# DG 20:1_20:4

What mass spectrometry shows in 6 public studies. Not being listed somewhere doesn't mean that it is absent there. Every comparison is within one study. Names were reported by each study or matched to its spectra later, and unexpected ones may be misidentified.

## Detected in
- basal ganglia (Mus musculus)  2 studies
- cerebellum (Mus musculus)  2 studies
- hippocampus (Mus musculus)  2 studies
- hypothalamus (Mus musculus)  2 studies
- medulla (Mus musculus)  2 studies
- midbrain (Mus musculus)  2 studies
- pons (Mus musculus)  2 studies
- thalamus (Mus musculus)  2 studies
- liver (Mus musculus)  2 studies
- liver tumor (Mus musculus)  2 studies
- cerebral cortex (Mus musculus)  1 study
- olfactory bulb (Mus musculus)  1 study
- lung (Mus musculus)  1 study
- lung (Mus musculus with Mycobacterium tuberculosis)  1 study
- mPDAC1 cells (Mus musculus)  1 study
- pancreatic cancer cells (Mus musculus)  1 study

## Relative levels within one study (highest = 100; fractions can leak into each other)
- Mus musculus: medulla 100, pons 79, cerebellum 69, thalamus 49, down to olfactory bulb 17

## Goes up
- lipid-depleted vs lipid-replete serum, in TIFM + arginine — KrasG12D; Trp53-null mouse pancreatic ductal adenocarcinoma cells (mPDAC1) cultured in TIFM supplemented with 1.149 mM arginine — 4.2× (n=3)

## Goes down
- 4 weeks after Mycobacterium tuberculosis infection vs uninfected — lung of adult female BALB/c mice — 1.5× (n=6)

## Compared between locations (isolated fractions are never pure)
- cerebellum vs cerebral cortex — brain regions of 92-week-old wild-type C57BL/6N mice — 2.7× higher (n=16)